Nuclear pore-enriched fraction of human DLD-1 colon cancer cells carrying auxin-degradable TPR, untreated (TMT) (rows 1–398 of 2789)

Human DLD-1 colorectal cancer cells had both copies of the nuclear basket nucleoporin TPR fused to an auxin-inducible degron, so that adding auxin triggers rapid TPR destruction. This sample is from untreated cells, in which TPR is still present. Cells were extracted with Triton X-100 and a little SDS, treated with RNase, and the material left on the plate was eluted with the detergent Empigen BB to give a fraction enriched in nuclear pore complexes, then measured with isobaric tags.

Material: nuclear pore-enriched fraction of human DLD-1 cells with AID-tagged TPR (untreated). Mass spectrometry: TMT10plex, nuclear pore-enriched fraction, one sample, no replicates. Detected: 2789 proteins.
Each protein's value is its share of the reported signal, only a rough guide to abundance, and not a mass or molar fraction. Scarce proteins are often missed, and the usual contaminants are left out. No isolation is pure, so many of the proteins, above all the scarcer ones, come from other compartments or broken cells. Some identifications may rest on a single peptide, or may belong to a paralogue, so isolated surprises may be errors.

PLEC [Q15149]: 37000 ppm, known location: cytoplasm and cytoskeleton; LMNA [P02545]: 36000 ppm, known location: nucleus and nucleoplasm; AHNAK [Q09666]: 33000 ppm, known location: nucleus; GAPDH [P04406]: 20000 ppm, known location: cytoplasm and cytosol; DSP [P15924]: 18000 ppm, known location: cell junction and desmosome; NONO [Q15233]: 14000 ppm, known location: nucleus and nucleolus; HNRNPL [P14866]: 11000 ppm, known location: nucleus and nucleoplasm; SFPQ [P23246]: 11000 ppm, known location: nucleus and cytoplasm; LMNB1 [P20700]: 10000 ppm, known location: nucleus.
PARP1 [P09874]: 9900 ppm, known location: chromosome and nucleus; PPL [O60437]: 9700 ppm, known location: cell junction and desmosome; HNRNPA1 [P09651]: 8300 ppm, known location: nucleus and cytoplasm; DDX5 [P17844]: 8200 ppm, known location: nucleus and nucleolus; HNRNPA2B1 [P22626]: 7700 ppm, known location: nucleus and nucleoplasm; SPTBN1 [Q01082]: 7600 ppm, known location: cytoplasm and cytoskeleton; HNRNPA3 [P51991]: 7200 ppm, known location: nucleus; EEF1A1 [P68104]: 7200 ppm, known location: cytoplasm and nucleus; SPTAN1 [Q13813]: 6900 ppm, known location: cytoplasm and cytoskeleton.
PRPF8 [Q6P2Q9]: 6500 ppm, known location: nucleus; MYH9 [P35579]: 6400 ppm, known location: cytoplasm and cytoskeleton; FUS [P35637]: 6300 ppm, known location: nucleus; SNRNP200 [O75643]: 5900 ppm, known location: nucleus; TOP2A [P11388]: 4900 ppm, known location: cytoplasm and nucleus; SEPTIN9 [Q9UHD8]: 4800 ppm, known location: cytoplasm and cytoskeleton; LMNB2 [Q03252]: 4800 ppm, known location: nucleus; HNRNPU [Q00839]: 4700 ppm, known location: nucleus and chromosome; DDX17 [Q92841]: 4400 ppm, known location: nucleus and nucleolus.
NPM1 [P06748]: 4200 ppm, known location: nucleus and nucleolus; SYNCRIP [O60506]: 4200 ppm, known location: cytoplasm and microsome; SMCHD1 [A6NHR9]: 4100 ppm, known location: chromosome; NOP56 [O00567]: 4000 ppm, known location: nucleus and nucleolus; LMO7 [Q8WWI1]: 3800 ppm; LIMA1 [Q9UHB6]: 3800 ppm, known location: cytoplasm and cell junction; CTTN [Q14247]: 3800 ppm, known location: cytoplasm and cytoskeleton; RANBP2 [P49792]: 3800 ppm, known location: nucleus and nuclear pore complex; ILF3 [Q12906]: 3700 ppm, known location: nucleus and nucleolus.
CORO1C [Q9ULV4]: 3600 ppm, known location: cell membrane and cell projection; HNRNPR [O43390]: 3400 ppm, known location: nucleus and microsome; FLNB [O75369]: 3300 ppm, known location: cytoplasm and cell cortex; PPIB [P23284]: 3200 ppm, known location: virion and endoplasmic reticulum; CHD4 [Q14839]: 2900 ppm, known location: nucleus and cytoplasm; DDX21 [Q9NR30]: 2900 ppm, known location: nucleus and nucleolus; SUPT16H [Q9Y5B9]: 2900 ppm, known location: nucleus and chromosome; HNRNPC [P07910]: 2900 ppm, known location: nucleus; EFTUD2 [Q15029]: 2800 ppm, known location: nucleus.
ACIN1 [Q9UKV3]: 2700 ppm, known location: nucleus and nucleoplasm; HNRNPA0 [Q13151]: 2700 ppm, known location: nucleus; SMC1A [Q14683]: 2700 ppm, known location: nucleus and chromosome; THRAP3 [Q9Y2W1]: 2700 ppm, known location: nucleus and nucleoplasm; PRPF40A [O75400]: 2600 ppm, known location: nucleus; CORO1A [P31146]: 2600 ppm, known location: cytoplasm and cytoskeleton; SMC3 [Q9UQE7]: 2600 ppm, known location: nucleus and chromosome; DNMT1 [P26358]: 2600 ppm, known location: nucleus; TUBB [P07437]: 2600 ppm, known location: cytoplasm and cytoskeleton.
MYO1B [O43795]: 2600 ppm; RCC2 [Q9P258]: 2500 ppm, known location: nucleus and nucleolus; MACF1 [Q9UPN3]: 2500 ppm, known location: cytoplasm and cytoskeleton; FLNA [P21333]: 2500 ppm, known location: cytoplasm and cell cortex; SF3B1 [O75533]: 2400 ppm, known location: nucleus; DYNC1H1 [Q14204]: 2400 ppm, known location: cytoplasm and cytoskeleton; CAPZB [P47756]: 2400 ppm, known location: cytoplasm and cytoskeleton; HMGB1 [P09429]: 2300 ppm, known location: nucleus and chromosome; MAP4 [P27816]: 2300 ppm, known location: cytoplasm and cytoskeleton.
KHDRBS1 [Q07666]: 2300 ppm, known location: nucleus and cytoplasm; TCOF1 [Q13428]: 2300 ppm, known location: nucleus and nucleolus; RALY [Q9UKM9]: 2300 ppm, known location: nucleus; RBMX [P38159]: 2300 ppm, known location: nucleus; SF3B3 [Q15393]: 2300 ppm, known location: nucleus; TJP1 [Q07157]: 2200 ppm, known location: cell membrane and cell junction; SEPTIN7 [Q16181]: 2200 ppm, known location: cytoplasm and chromosome; HCFC1 [P51610]: 2200 ppm, known location: cytoplasm and nucleus; SVIL [O95425]: 2200 ppm, known location: cell membrane and cytoplasm.
MCM3 [P25205]: 2200 ppm, known location: nucleus and chromosome; DHX9 [Q08211]: 2200 ppm, known location: nucleus and nucleoplasm; CGN [Q9P2M7]: 2200 ppm, known location: cell junction and tight junction; HSPA8 [P11142]: 2100 ppm, known location: cytoplasm and melanosome; WDR36 [ENSG00000134987]: 2100 ppm; DSG2 [Q14126]: 2100 ppm, known location: cell membrane and cell junction; NCL [P19338]: 2100 ppm, known location: nucleus and nucleolus; ACTR3 [P61158]: 2100 ppm, known location: cytoplasm and cytoskeleton; PSIP1 [O75475]: 2100 ppm, known location: nucleus.
PRPF19 [Q9UMS4]: 2100 ppm, known location: nucleus and nucleoplasm; ALDOA [P04075]: 2000 ppm, known location: cytoplasm and myofibril; PTBP1 [P26599]: 2000 ppm, known location: nucleus; MYO1C [O00159]: 2000 ppm, known location: cytoplasm and nucleus; NOLC1 [Q14978]: 2000 ppm, known location: nucleus and nucleolus; EZR [P15311]: 2000 ppm, known location: apical cell membrane and cell projection; THOC2 [Q8NI27]: 2000 ppm, known location: nucleus and cytoplasm; PCNA [P12004]: 2000 ppm, known location: nucleus; TOP2B [Q02880]: 2000 ppm, known location: nucleus and nucleolus.
EPRS1 [P07814]: 2000 ppm, known location: cytoplasm and cytosol; ARPC1B [O15143]: 1900 ppm, known location: cytoplasm and cytoskeleton; RBM14 [Q96PK6]: 1900 ppm, known location: nucleus and nucleolus; HMGB2 [P26583]: 1900 ppm, known location: nucleus and chromosome; PRKDC [P78527]: 1900 ppm, known location: nucleus and nucleolus; TJP2 [Q9UDY2]: 1900 ppm, known location: cell junction and adherens junction; MCM4 [P33991]: 1900 ppm, known location: nucleus and chromosome; KTN1 [Q86UP2]: 1800 ppm, known location: endoplasmic reticulum; SRRM2 [Q9UQ35]: 1800 ppm, known location: nucleus.
MCM2 [P49736]: 1800 ppm, known location: nucleus and chromosome; UACA [Q9BZF9]: 1800 ppm, known location: nucleus and cytoplasm; DHX15 [O43143]: 1800 ppm, known location: nucleus and nucleolus; WDR3 [Q9UNX4]: 1800 ppm, known location: nucleus and nucleolus; DDX23 [Q9BUQ8]: 1800 ppm, known location: nucleus and chromosome; SUB1 [P53999]: 1800 ppm, known location: nucleus; ILF2 [Q12905]: 1800 ppm, known location: nucleus and nucleolus; RUVBL1 [Q9Y265]: 1800 ppm, known location: nucleus and nucleoplasm; HSPA5 [P11021]: 1800 ppm, known location: endoplasmic reticulum and melanosome.
RAD50 [Q92878]: 1700 ppm, known location: nucleus and chromosome; LUZP1 [Q86V48]: 1700 ppm, known location: cytoplasm and cytoskeleton; MCM5 [P33992]: 1700 ppm, known location: nucleus and chromosome; CORO1B [Q9BR76]: 1700 ppm, known location: cytoplasm and cytoskeleton; PSPC1 [Q8WXF1]: 1700 ppm, known location: nucleus and nucleolus; SSRP1 [Q08945]: 1700 ppm, known location: nucleus and nucleolus; ACTR2 [P61160]: 1700 ppm, known location: cytoplasm and cytoskeleton; JUP [P14923]: 1700 ppm, known location: cell junction and adherens junction; TPR [P12270]: 1700 ppm, known location: nucleus and nuclear pore complex.
MKI67 [P46013]: 1600 ppm, known location: chromosome and nucleus; MCM6 [Q14566]: 1600 ppm, known location: nucleus and chromosome; BCLAF1 [Q9NYF8]: 1600 ppm, known location: cytoplasm and nucleus; BUB3 [O43684]: 1600 ppm, known location: nucleus and chromosome; PKP2 [Q99959]: 1600 ppm, known location: nucleus and cell junction; ARID1A [O14497]: 1500 ppm, known location: nucleus; MYH10 [P35580]: 1500 ppm, known location: cell projection and lamellipodium; CDC5L [Q99459]: 1500 ppm, known location: nucleus and cytoplasm; HSD17B4 [P51659]: 1500 ppm, known location: peroxisome.
SMARCA5 [O60264]: 1400 ppm, known location: nucleus and chromosome; SART1 [O43290]: 1400 ppm, known location: nucleus; MPRIP [Q6WCQ1]: 1400 ppm, known location: cytoplasm and cytoskeleton; MISP [Q8IVT2]: 1400 ppm, known location: cell junction and focal adhesion; SF3B2 [Q13435]: 1400 ppm, known location: nucleus; TOP1 [P11387]: 1400 ppm, known location: nucleus and nucleolus; NOP58 [Q9Y2X3]: 1400 ppm, known location: nucleus and nucleolus; UBTF [P17480]: 1400 ppm, known location: nucleus and nucleolus; LAD1 [O00515]: 1400 ppm, known location: secreted and extracellular space.
NUP98 [P52948]: 1300 ppm, known location: nucleus and nuclear pore complex; EIF5B [O60841]: 1300 ppm, known location: cytoplasm; RECQL [P46063]: 1300 ppm, known location: nucleus; EVPL [Q92817]: 1300 ppm, known location: cell junction and desmosome; BAIAP2 [Q9UQB8]: 1300 ppm, known location: cytoplasm and membrane; NUP133 [Q8WUM0]: 1300 ppm, known location: nucleus and nuclear pore complex; PRPF6 [O94906]: 1300 ppm, known location: nucleus and nucleoplasm; ANXA2 [P07355]: 1300 ppm, known location: secreted and extracellular space; RRBP1 [Q9P2E9]: 1300 ppm, known location: endoplasmic reticulum.
CD2AP [Q9Y5K6]: 1300 ppm, known location: cytoplasm and cytoskeleton; PBRM1 [Q86U86]: 1300 ppm, known location: nucleus; PWP2 [Q15269]: 1300 ppm, known location: nucleus and nucleolus; RACK1 [P63244]: 1300 ppm, known location: cell membrane and cytoplasm; DDX46 [Q7L014]: 1300 ppm, known location: nucleus and cajal body; MYO1D [O94832]: 1300 ppm, known location: cytoplasm and perikaryon; RBM25 [P49756]: 1300 ppm, known location: nucleus and cytoplasm; UHRF1 [Q96T88]: 1200 ppm, known location: nucleus; CKAP4 [Q07065]: 1200 ppm, known location: endoplasmic reticulum and cell membrane.
ZNF638 [Q14966]: 1200 ppm, known location: nucleus; SEPTIN11 [Q9NVA2]: 1200 ppm, known location: cytoplasm and cytoskeleton; SMARCC1 [Q92922]: 1200 ppm, known location: nucleus and cytoplasm; SUPT6H [Q7KZ85]: 1200 ppm, known location: nucleus; SNW1 [Q13573]: 1200 ppm, known location: nucleus; PKM [P14618]: 1200 ppm, known location: cytoplasm and nucleus; CENPF [P49454]: 1200 ppm, known location: cytoplasm and perinuclear region; CRYBG1 [Q9Y4K1]: 1200 ppm; ABCF1 [Q8NE71]: 1200 ppm, known location: cytoplasm and nucleus.
TBL3 [Q12788]: 1200 ppm, known location: nucleus and nucleolus; DDX1 [Q92499]: 1200 ppm, known location: nucleus and cytoplasm; SAFB2 [Q14151]: 1200 ppm, known location: cytoplasm and nucleus; ACTL6A [O96019]: 1100 ppm, known location: nucleus; RAE1 [P78406]: 1100 ppm, known location: cytoplasm and nucleus; FBL [P22087]: 1100 ppm, known location: nucleus and nucleolus; NUP153 [P49790]: 1100 ppm, known location: nucleus and nuclear pore complex; PDCD11 [Q14690]: 1100 ppm, known location: nucleus and nucleolus; SAFB [Q15424]: 1100 ppm, known location: nucleus.
DDX3X [O00571]: 1100 ppm, known location: cell membrane and nucleus; MCM7 [P33993]: 1100 ppm, known location: nucleus and chromosome; CPSF1 [Q10570]: 1100 ppm, known location: nucleus and nucleoplasm; SNRNP40 [Q96DI7]: 1100 ppm, known location: nucleus; USP39 [Q53GS9]: 1100 ppm, known location: nucleus; DEK [P35659]: 1100 ppm, known location: nucleus; MTREX [P42285]: 1100 ppm, known location: nucleus and nucleoplasm; MYL6 [P60660]: 1100 ppm; NUP160 [Q12769]: 1100 ppm, known location: nucleus and nuclear pore complex.
CAPZA1 [P52907]: 1100 ppm, known location: cytoplasm and cytoskeleton; WDR43 [Q15061]: 1100 ppm, known location: nucleus and nucleolus; NUP214 [P35658]: 1100 ppm, known location: nucleus and nuclear pore complex; PLRG1 [O43660]: 1100 ppm, known location: nucleus; SEPTIN2 [Q15019]: 1100 ppm, known location: cytoplasm and cytoskeleton; SRRM1 [Q8IYB3]: 1100 ppm, known location: nucleus; IK [Q13123]: 1100 ppm, known location: nucleus and nucleoplasm; BAIAP2L1 [Q9UHR4]: 1100 ppm, known location: cytoplasm and cytoskeleton; CBX5 [P45973]: 1000 ppm, known location: nucleus and chromosome.
ACTA1 [P68133]: 1000 ppm, known location: cytoplasm and cytoskeleton; PRPF4 [O43172]: 1000 ppm, known location: nucleus; MTHFD1 [P11586]: 1000 ppm, known location: cytoplasm; THOC1 [Q96FV9]: 1000 ppm, known location: nucleus and nucleoplasm; NUP188 [Q5SRE5]: 1000 ppm, known location: nucleus and nuclear pore complex; ARPC1A [Q92747]: 1000 ppm, known location: cytoplasm and cytoskeleton; DKC1 [O60832]: 1000 ppm, known location: nucleus and nucleolus; ALDH18A1 [P54886]: 1000 ppm, known location: mitochondrion; MTA2 [O94776]: 1000 ppm, known location: nucleus.
TAF15 [Q92804]: 1000 ppm, known location: nucleus and cytoplasm; LIG3 [P49916]: 1000 ppm, known location: mitochondrion and nucleus; PDS5B [Q9NTI5]: 1000 ppm, known location: nucleus; NUP93 [Q8N1F7]: 1000 ppm, known location: nucleus and nuclear pore complex; WDR82 [Q6UXN9]: 1000 ppm, known location: nucleus and chromosome; TP53BP1 [Q12888]: 1000 ppm, known location: nucleus and chromosome; BAZ1A [Q9NRL2]: 1000 ppm, known location: nucleus; PNN [Q9H307]: 1000 ppm, known location: nucleus and cell junction; SRSF3 [P84103]: 990 ppm, known location: nucleus and cytoplasm.
VRK1 [Q99986]: 980 ppm, known location: nucleus and cytoplasm; CNN3 [Q15417]: 980 ppm; DNM2 [P50570]: 980 ppm, known location: cytoplasm and cytoskeleton; POLR1A [O95602]: 970 ppm, known location: nucleus and nucleolus; RPSA [P08865]: 970 ppm, known location: cell membrane and cytoplasm; CRYZ [Q08257]: 960 ppm, known location: cytoplasm; SMU1 [Q2TAY7]: 950 ppm, known location: cytoplasm and nucleus; MRE11 [P49959]: 940 ppm, known location: nucleus and chromosome; EIF2A [Q9BY44]: 940 ppm.
KIF2A [O00139]: 940 ppm, known location: cytoplasm and cytoskeleton; SNRNP70 [P08621]: 930 ppm, known location: nucleus and nucleoplasm; UTP4 [Q969X6]: 930 ppm, known location: nucleus and nucleolus; ACTB [P60709]: 930 ppm, known location: cytoplasm and cytoskeleton; RTCB [Q9Y3I0]: 930 ppm, known location: nucleus and cytoplasm; ZFR [Q96KR1]: 930 ppm, known location: nucleus and cytoplasm; AKAP9 [Q99996]: 910 ppm, known location: Golgi and cytoplasm; EWSR1 [Q01844]: 910 ppm, known location: nucleus and cytoplasm; NUP205 [Q92621]: 910 ppm, known location: nucleus and nuclear pore complex.
DDB1 [Q16531]: 910 ppm, known location: cytoplasm and nucleus; NOL11 [Q9H8H0]: 910 ppm, known location: nucleus and nucleolus; ADNP [Q9H2P0]: 900 ppm, known location: nucleus and chromosome; RIF1 [Q5UIP0]: 900 ppm, known location: nucleus and chromosome; UTP15 [Q8TED0]: 900 ppm, known location: nucleus and nucleolus; SCEL [O95171]: 890 ppm, known location: cytoplasm and membrane; RBBP6 [Q7Z6E9]: 890 ppm, known location: nucleus and nucleolus; POF1B [Q8WVV4]: 890 ppm, known location: cell junction and tight junction; NUP54 [Q7Z3B4]: 880 ppm, known location: nucleus and nuclear pore complex.
FEN1 [P39748]: 880 ppm, known location: nucleus and nucleolus; WDR75 [Q8IWA0]: 870 ppm, known location: nucleus and nucleolus; YLPM1 [P49750]: 870 ppm, known location: nucleus; HNRNPLL [Q8WVV9]: 870 ppm; RUVBL2 [Q9Y230]: 860 ppm, known location: nucleus and nucleoplasm; KIAA1217 [Q5T5P2]: 860 ppm, known location: cytoplasm and cytoskeleton; HNRNPK [P61978]: 840 ppm, known location: cytoplasm and nucleus; SAP18 [O00422]: 840 ppm, known location: nucleus and cytoplasm; WDR33 [Q9C0J8]: 820 ppm, known location: nucleus.
RBM39 [Q14498]: 820 ppm, known location: nucleus; MED12 [Q93074]: 820 ppm, known location: nucleus; MYH14 [Q7Z406]: 820 ppm; SUPT5H [O00267]: 820 ppm, known location: nucleus; DIDO1 [Q9BTC0]: 810 ppm, known location: cytoplasm and nucleus; FAT1 [Q14517]: 810 ppm, known location: cell membrane and nucleus; U2SURP [O15042]: 810 ppm, known location: nucleus; NUMA1 [Q14980]: 800 ppm, known location: nucleus and nucleoplasm; HNRNPM [P52272]: 800 ppm, known location: nucleus and nucleolus.
PPP1R10 [Q96QC0]: 790 ppm, known location: nucleus and chromosome; ARPC2 [O15144]: 790 ppm, known location: cytoplasm and cytoskeleton; AFDN [P55196]: 790 ppm, known location: cell junction and adherens junction; SIN3A [Q96ST3]: 780 ppm, known location: nucleus and nucleolus; APEX1 [P27695]: 770 ppm, known location: nucleus and nucleolus; KIF2C [Q99661]: 770 ppm, known location: cytoplasm and cytoskeleton; NXF1 [Q9UBU9]: 770 ppm, known location: nucleus and nucleoplasm; RARS1 [P54136]: 760 ppm, known location: cytoplasm and cytosol; RANGAP1 [P46060]: 760 ppm, known location: cytoplasm and nucleus.
MPHOSPH10 [O00566]: 750 ppm, known location: nucleus and nucleolus; SND1 [Q7KZF4]: 750 ppm, known location: cytoplasm and nucleus; GRHL2 [Q6ISB3]: 750 ppm, known location: nucleus and membrane; SMC5 [Q8IY18]: 750 ppm, known location: nucleus and chromosome; SMARCC2 [Q8TAQ2]: 750 ppm, known location: nucleus; XRCC5 [P13010]: 750 ppm, known location: nucleus and nucleolus; CEBPZ [Q03701]: 750 ppm, known location: nucleus; BMS1 [Q14692]: 740 ppm, known location: nucleus and nucleolus; RPL5 [P46777]: 740 ppm, known location: cytoplasm and nucleus.
MDH2 [P40926]: 740 ppm, known location: mitochondrion; ADAR [P55265]: 740 ppm, known location: cytoplasm and nucleus; SRSF11 [Q05519]: 740 ppm, known location: nucleus; WDR5 [P61964]: 740 ppm, known location: nucleus; HNRNPD [Q14103]: 730 ppm, known location: nucleus and cytoplasm; CHAMP1 [Q96JM3]: 730 ppm, known location: nucleus and chromosome; DBNL [Q9UJU6]: 730 ppm, known location: cytoplasm and cytoskeleton; RRP9 [O43818]: 730 ppm, known location: nucleus and nucleolus; HDAC1 [Q13547]: 730 ppm, known location: nucleus.
GATAD2A [Q86YP4]: 720 ppm, known location: nucleus and chromosome; SMC6 [Q96SB8]: 720 ppm, known location: nucleus and chromosome; TPX2 [Q9ULW0]: 720 ppm, known location: nucleus and cytoplasm; EIF2S3 [P41091]: 720 ppm, known location: cytoplasm and cytosol; PPP1R12A [O14974]: 720 ppm, known location: cytoplasm and cytoskeleton; ADD3 [Q9UEY8]: 710 ppm, known location: cytoplasm and cytoskeleton; ADD1 [P35611]: 700 ppm, known location: cytoplasm and cytoskeleton; SMARCE1 [Q969G3]: 700 ppm, known location: nucleus; NBN [O60934]: 700 ppm, known location: nucleus and chromosome.
RNPS1 [Q15287]: 700 ppm, known location: nucleus and cytoplasm; CLIP1 [P30622]: 700 ppm, known location: cytoplasm and cytoskeleton; NUP88 [Q99567]: 690 ppm, known location: nucleus and nuclear pore complex; ZMYND8 [Q9ULU4]: 690 ppm, known location: nucleus and chromosome; IARS1 [P41252]: 690 ppm, known location: cytoplasm and cytosol; ABLIM1 [O14639]: 690 ppm, known location: cytoplasm and cytoskeleton; ZC3H11A [O75152]: 680 ppm, known location: nucleus; SIPA1L1 [O43166]: 680 ppm, known location: cytoplasm and cytoskeleton; EXOSC10 [Q01780]: 670 ppm, known location: cytoplasm and nucleus.
NAT10 [Q9H0A0]: 670 ppm, known location: nucleus and nucleolus; ZNF185 [O15231]: 670 ppm, known location: cytoplasm and cytoskeleton; MYO18A [Q92614]: 670 ppm, known location: Golgi and cytoplasm; KIF23 [Q02241]: 670 ppm, known location: nucleus and cytoplasm; THOC5 [Q13769]: 660 ppm, known location: nucleus and cytoplasm; KDM1A [O60341]: 660 ppm, known location: nucleus and chromosome; ZC3H15 [Q8WU90]: 660 ppm, known location: cytoplasm and nucleus; DDX6 [P26196]: 650 ppm, known location: cytoplasm and p-body; PUF60 [Q9UHX1]: 650 ppm, known location: nucleus.
CHERP [Q8IWX8]: 650 ppm, known location: cytoplasm and perinuclear region; CEMIP [Q8WUJ3]: 650 ppm, known location: nucleus and cytoplasm; GPRC5A [Q8NFJ5]: 640 ppm, known location: cell membrane and cytoplasmic vesicle membrane; IMPDH2 [P12268]: 640 ppm, known location: cytoplasm and nucleus; CDC42BPB [Q9Y5S2]: 640 ppm, known location: cytoplasm and cell membrane; TRIM28 [Q13263]: 640 ppm, known location: nucleus; AATF [Q9NY61]: 630 ppm, known location: nucleus and nucleolus; PAXBP1 [Q9Y5B6]: 630 ppm, known location: nucleus; CTNNA1 [P35221]: 630 ppm, known location: cytoplasm and cytoskeleton.
U2AF2 [P26368]: 630 ppm, known location: nucleus; CPSF2 [Q9P2I0]: 630 ppm, known location: nucleus; CPSF7 [Q8N684]: 630 ppm, known location: nucleus and cytoplasm; HDAC2 [Q92769]: 620 ppm, known location: nucleus and cytoplasm; ACTN4 [O43707]: 620 ppm, known location: nucleus and cytoplasm; NOL6 [Q9H6R4]: 620 ppm, known location: nucleus and nucleolus; VDAC1 [P21796]: 620 ppm, known location: mitochondrion and cell membrane; SMARCA4 [P51532]: 610 ppm, known location: nucleus; RCC1 [P18754]: 610 ppm, known location: nucleus and chromosome.
MYL12B [O14950]: 610 ppm; PHF3 [Q92576]: 610 ppm; RFC1 [P35251]: 610 ppm, known location: nucleus; XRCC6 [P12956]: 610 ppm, known location: nucleus and chromosome; NT5E [P21589]: 600 ppm, known location: cell membrane; TRIM25 [Q14258]: 600 ppm, known location: cytoplasm and stress granule; EP400 [Q96L91]: 600 ppm, known location: nucleus; CSTF3 [Q12996]: 600 ppm, known location: nucleus; MORC2 [Q9Y6X9]: 590 ppm, known location: nucleus and cytoplasm.
HEATR1 [Q9H583]: 590 ppm, known location: nucleus and nucleolus; FKBP3 [Q00688]: 590 ppm, known location: nucleus; RNF20 [Q5VTR2]: 590 ppm, known location: nucleus; PPHLN1 [Q8NEY8]: 590 ppm, known location: nucleus and cytoplasm; AQR [O60306]: 590 ppm, known location: nucleus and nucleoplasm; KIF5B [P33176]: 590 ppm, known location: cytoplasm and cytoskeleton; RBM28 [Q9NW13]: 590 ppm, known location: nucleus and nucleolus; CIT [O14578]: 590 ppm, known location: cytoplasm; CLTC [Q00610]: 590 ppm, known location: cytoplasmic vesicle membrane and membrane.
BPTF [Q12830]: 580 ppm, known location: cytoplasm and nucleus; NUP155 [O75694]: 580 ppm, known location: nucleus and nuclear pore complex; NUP35 [Q8NFH5]: 580 ppm, known location: nucleus and nuclear pore complex; MED1 [Q15648]: 570 ppm, known location: nucleus; AIMP1 [Q12904]: 570 ppm, known location: nucleus and cytoplasm; BAZ1B [Q9UIG0]: 570 ppm, known location: nucleus; NUP107 [P57740]: 570 ppm, known location: nucleus and nuclear pore complex; POGZ [Q7Z3K3]: 570 ppm, known location: nucleus and chromosome; PRDX1 [Q06830]: 570 ppm, known location: cytoplasm and melanosome.
LGALS8 [O00214]: 570 ppm, known location: cytoplasmic vesicle and cytoplasm; HNRNPAB [Q99729]: 570 ppm, known location: nucleus and cytoplasm; VDAC2 [P45880]: 570 ppm, known location: mitochondrion and membrane; FARSB [Q9NSD9]: 570 ppm, known location: cytoplasm; RPL4 [P36578]: 570 ppm, known location: cytoplasm; GLUD1 [P00367]: 550 ppm, known location: mitochondrion and endoplasmic reticulum; NUFIP2 [Q7Z417]: 550 ppm, known location: nucleus and cytoplasm; POLR1B [Q9H9Y6]: 550 ppm, known location: nucleus and nucleolus; NOP2 [P46087]: 550 ppm, known location: nucleus and nucleolus.
CSTF1 [Q05048]: 550 ppm, known location: nucleus; SPEN [Q96T58]: 540 ppm, known location: nucleus; BRD2 [P25440]: 540 ppm, known location: nucleus and chromosome; ATAD2 [Q6PL18]: 530 ppm, known location: nucleus; THOC6 [Q86W42]: 530 ppm, known location: nucleus; GTF3C4 [Q9UKN8]: 530 ppm, known location: nucleus; QARS1 [P47897]: 530 ppm, known location: cytoplasm and cytosol; UTP14A [Q9BVJ6]: 530 ppm, known location: nucleus and nucleolus; PRPF3 [O43395]: 530 ppm, known location: nucleus.
ERCC3 [P19447]: 530 ppm, known location: nucleus; RNF40 [O75150]: 520 ppm, known location: nucleus; CMAS [Q8NFW8]: 520 ppm, known location: nucleus; HSPA9 [P38646]: 520 ppm, known location: mitochondrion and nucleus; MED14 [O60244]: 520 ppm, known location: nucleus; CHD1 [O14646]: 520 ppm, known location: nucleus and cytoplasm; ASH2L [Q9UBL3]: 520 ppm, known location: nucleus; SSBP1 [Q04837]: 520 ppm, known location: mitochondrion; MTA1 [Q13330]: 520 ppm, known location: nucleus and cytoplasm.
ATXN2L [Q8WWM7]: 520 ppm, known location: membrane and cytoplasm; SF3A1 [Q15459]: 520 ppm, known location: nucleus; RPL3 [P39023]: 520 ppm, known location: nucleus and nucleolus; ATP5F1B [P06576]: 510 ppm, known location: mitochondrion; NIP7 [Q9Y221]: 510 ppm, known location: nucleus and nucleolus; TCERG1 [O14776]: 510 ppm, known location: nucleus; RAI14 [Q9P0K7]: 510 ppm, known location: cytoplasm and cytoskeleton; RBM17 [Q96I25]: 510 ppm, known location: nucleus; RPS3A [P61247]: 510 ppm, known location: cytoplasm and nucleus.
EPS8 [Q12929]: 500 ppm, known location: cytoplasm and cell cortex; UTP18 [Q9Y5J1]: 500 ppm, known location: nucleus and nucleolus; KIF4A [O95239]: 500 ppm, known location: nucleus and cytoplasm; EML4 [Q9HC35]: 500 ppm, known location: cytoplasm and cytoskeleton; GTF3C1 [Q12789]: 500 ppm, known location: nucleus; SRBD1 [Q8N5C6]: 500 ppm; NKRF [O15226]: 500 ppm, known location: nucleus and nucleolus; PPIA [P62937]: 500 ppm, known location: cytoplasm and secreted; CDC40 [O60508]: 500 ppm, known location: nucleus.
TRIOBP [Q9H2D6]: 490 ppm, known location: nucleus and cytoplasm; RSF1 [Q96T23]: 490 ppm, known location: nucleus.

The top of the list is a crude detergent-resistant nuclear envelope and nuclear matrix fraction rather than pure pores: plectin, A- and B-type lamins, AHNAK, desmoplakin and many hnRNPs and splicing factors such as SFPQ, NONO and PRPF8 rank highest. Among nucleoporins, RANBP2 appears near the top. Keratin-derived peptides were discarded during analysis, so keratins are not reported.